Zinc finger matrin-type protein 4 (Zmat4) in Mus musculus

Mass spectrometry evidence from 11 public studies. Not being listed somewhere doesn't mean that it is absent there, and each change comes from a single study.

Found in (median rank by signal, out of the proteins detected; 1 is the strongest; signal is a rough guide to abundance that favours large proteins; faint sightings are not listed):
- forebrain excitatory neurons: rank 2300 of 4700 (1 study)
- mini-oocytes: rank 2900 of 6000 (1 study)
- hippocampus: rank 3800 of 7500 (2 studies, 3700 to 4000)
- glomerulus: rank 3700 of 6300 (1 study)
- brain: rank 5200 of 9400 (1 study)
- thalamus: rank 5700 of 8800 (1 study)
- primary neurons: rank 6300 of 9200 (1 study)

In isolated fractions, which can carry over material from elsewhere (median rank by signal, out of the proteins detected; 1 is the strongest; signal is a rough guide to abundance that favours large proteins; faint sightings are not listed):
- brain, nucleus: rank 880 of 3100 (1 study)
- embryonic stem cells, chromatin: rank 1800 of 7900 (1 study)

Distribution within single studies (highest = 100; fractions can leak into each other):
- tectum 100, striatum 96, hippocampus 93, olfactory bulb 88, down to cerebellum 21

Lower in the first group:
- IL-4 and IL-33 vs untreated — cultured primary mouse mast cells — 2.2-fold (n=4)